Exoc3l2 (Exocyst complex component 3-like 2) in Rattus norvegicus

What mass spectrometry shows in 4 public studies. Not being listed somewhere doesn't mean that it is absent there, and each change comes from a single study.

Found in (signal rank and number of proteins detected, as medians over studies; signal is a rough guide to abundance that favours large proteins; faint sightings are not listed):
• glomerulus | no. 570 of 6200 (1 study)
• kidney tubules | no. 1600 of 5900 (1 study)
• kidney | no. 2100 of 7300 (3 studies, 2000 to 2900)

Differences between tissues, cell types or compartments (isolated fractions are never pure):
• tubules vs glomeruli, after ex vivo perifusion, in Rattus norvegicus: 4.6× lower (n=3)